Title: Homo sapiens AFF3 – AF4/FMR2 family member 3

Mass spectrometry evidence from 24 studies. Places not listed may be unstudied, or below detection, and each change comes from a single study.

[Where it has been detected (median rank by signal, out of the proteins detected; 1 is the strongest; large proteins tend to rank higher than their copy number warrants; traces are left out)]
SEM cells: rank 1600 of 8100 (1 study)
OCI-Ly1 cells: rank 3300 of 7900 (1 study)
fibroblasts (Homo sapiens with Human betaherpesvirus 5): rank 3200 of 6900 (1 study)
HPAC cells: rank 3200 of 6100 (1 study)
IMR-90 cells: rank 3800 of 8500 (1 study)
HFFF-TERT fibroblasts: rank 3500 of 5700 (1 study)
AsPC-1 cells: rank 3800 of 6700 (1 study)
HFFF-TERT fibroblasts (Homo sapiens with Vaccinia virus): rank 3900 of 5800 (1 study)
fibroblasts: rank 4200 of 6800 (1 study)
THP-1 cells: rank 4100 of 6000 (1 study)
SW1990 cells: rank 4400 of 7000 (1 study)
HT-1080 cells: rank 6200 of 8900 (1 study)
1321N1 cells: rank 7000 of 11000 (1 study)
HEK293 cells: rank 7100 of 11000 (1 study)

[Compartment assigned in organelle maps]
nucleus: iNeurons

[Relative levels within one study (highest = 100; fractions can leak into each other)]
T47D cells 100, HCC1419 cells 38, MDA-MB-157 cells 37, HCC1143 cells 31, down to HCC38 cells 22
380 cells 100, COG-LL-394h cells 67, MHH-CALL-4 cells 62, MN-60 cells 60, down to ALL-PO cells 13
HPAC cells 100, AsPC-1 cells 70, SW1990 cells 44, PANC-1 cells 29, down to MIA PaCa-2 cells 3

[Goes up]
human HEK293T cells; MG132 vs DMSO in complete medium: 1.6× (n=4)
human HFFF-TERT fibroblasts; MG132 (from 2 h after infection) vs no MG132, in vaccinia virus infection at 12 h: 3.5× (n=3)
human HMC3 microglial cells; Torin2 (24 h) vs DMSO: 2.9× (n=3)
human IMR90 lung fibroblasts; replicative senescent vs proliferative cells: 1.6× (n=4)
human KOLF2.1J iPSCs differentiated into neurons in culture; day 7 of neuronal differentiation vs undifferentiated iPSCs: quantified only in day 7 (n=5)
human JeKo-1 mantle cell lymphoma cells with CRISPR activation; RNF19B activation vs non-targeting control, both after CTL019 CAR-T cells: 3.3× (n=3)
human Jurkat T cells; activation for 18 h vs unstimulated: 2.6× (n=3)
human OCI-Ly18 diffuse large B cell lymphoma cells; DOT1L inhibitor plus EZH2 inhibitor vs DMSO: 2.1× (n=4)

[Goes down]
primary B cells isolated from human peripheral blood and cultured; EBV infection (2 days) vs uninfected: 1.4× (n=3)
primary B cells isolated from human peripheral blood and cultured; EBV infection (4 days) vs uninfected: 2.2× (n=3)
primary B cells isolated from human peripheral blood and cultured; EBV infection (7 days) vs uninfected: 2.5× (n=3)
primary B cells isolated from human peripheral blood and cultured; EBV infection (14 days) vs uninfected: 3× (n=3)
primary B cells isolated from human peripheral blood and cultured; EBV infection (28 days) vs uninfected: 4.3× (n=3)
human HFFF-TERT fibroblasts; C6L-deleted vs wild-type vaccinia virus infection (12 h): 1.4× (n=3)
human HMC3 microglial cells; narciclasine (24 h) vs DMSO: quantified only in DMSO control (n=3)
human SH-SY5Y neuroblastoma cells; differentiation for 10 days vs undifferentiated, wild type: 3.5× (n=3)
human SU-DHL-6 diffuse large B cell lymphoma cells; DOT1L inhibitor plus EZH2 inhibitor vs DMSO: 11× (n=4)

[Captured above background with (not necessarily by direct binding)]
BioID streptavidin pull-downs of BirA*-ARGLU1 from human Flp-In T-REx 293 cells vs streptavidin pull-downs of BirA* control from human Flp-In T-REx 293 cells; BirA*-ARGLU1 pull-down vs BirA* alone, both vehicle-treated: quantified only in ARGLU1 vehicle (n=2)

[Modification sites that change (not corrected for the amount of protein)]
S1121 phosphorylation (P51826): human SU-DHL-4 cells; additional 10% serum (10 min) vs untreated: 42× lower (n=4)
S316 phosphorylation (P51826): human cardiac myocytes (HCM) in culture; 10% serum (10 min) vs untreated: 3.9× higher (n=4)
S395 phosphorylation (P51826): human BL-2 Burkitt lymphoma cells; 30 min anti-IgM stimulation vs unstimulated, both with DMSO solvent: 2.4× higher (n=2)
S881 phosphorylation (P51826): human Jurkat T cells; activation for 6 h vs unstimulated: 1.7× higher (n=3)
S881 phosphorylation (P51826): human Jurkat T cells; activation for 18 h vs unstimulated: 2.2× higher (n=3)